## Mus musculus CDK5 and ABL1 enzyme substrate 1 (Cables1)

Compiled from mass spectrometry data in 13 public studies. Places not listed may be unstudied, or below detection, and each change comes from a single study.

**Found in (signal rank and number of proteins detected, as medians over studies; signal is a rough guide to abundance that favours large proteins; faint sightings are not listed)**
- MIN6 cells | #2900 of 8300 (1 study)
- intestinal crypts | #2500 of 4100 (1 study)
- brain | #4400 of 7900 (2 studies, 3400 to 5400)
- glomerulus | #4500 of 7400 (2 studies, 3800 to 5300)
- intestinal epithelial cells | #4800 of 7300 (1 study)
- thoracic aorta | #5000 of 7900 (1 study)
- colon epithelial cells | #5300 of 7700 (1 study)

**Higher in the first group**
- C. rodentium-attached vs non-attached cells, wild-type infection at 6 dpi — EpCAM+ colonic epithelial cells sorted from distal colon of C57BL/6 mice — 1.5x (n=3)

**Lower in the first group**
- wild-type C. rodentium-attached cells (6 dpi) vs uninfected — EpCAM+ colonic epithelial cells sorted from distal colon of C57BL/6 mice — 1.8x (n=3)
- CRM12 C. rodentium-attached cells (6 dpi) vs uninfected — EpCAM+ colonic epithelial cells sorted from distal colon of C57BL/6 mice — 2.1x (n=3)
- wild-type Citrobacter rodentium infection vs uninfected — intestinal epithelial cells isolated from the colon of mice — 1.5x (n=2)

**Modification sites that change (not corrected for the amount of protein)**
- S203 phosphorylation (Q9ESJ1): insulin (100 nM, 10 min) vs no insulin, in control cells — mouse 3T3-L1 adipocytes differentiated in culture — quantified only in control insulin (n=6)
- S203 phosphorylation (Q9ESJ1): insulin (100 nM, 10 min) vs no insulin, in MPQ-treated cells — mouse 3T3-L1 adipocytes differentiated in culture — quantified only in MPQ insulin (n=4)
- S272+S274 phosphorylation (Q9ESJ1): TrkC D240A;D242A knock-in vs wild type — cortex of 4-6 week-old mice — 1.3x higher (n=4)